Title: Rbm18 Probable RNA-binding protein 18 in Mus musculus

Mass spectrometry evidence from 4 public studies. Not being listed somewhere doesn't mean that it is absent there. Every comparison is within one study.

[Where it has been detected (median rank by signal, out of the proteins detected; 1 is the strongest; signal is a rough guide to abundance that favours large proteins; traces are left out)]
spinal cord stem cell cultures: no. 4100 of 7700 (1 study)
retina: no. 4700 of 7700 (1 study)
embryo head: no. 5100 of 7400 (1 study)

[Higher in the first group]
mouse Hepa1-6 hepatoma cells | 6-AN/Cys@ZIF-8 (24 h) vs untreated | 1.7x (n=4)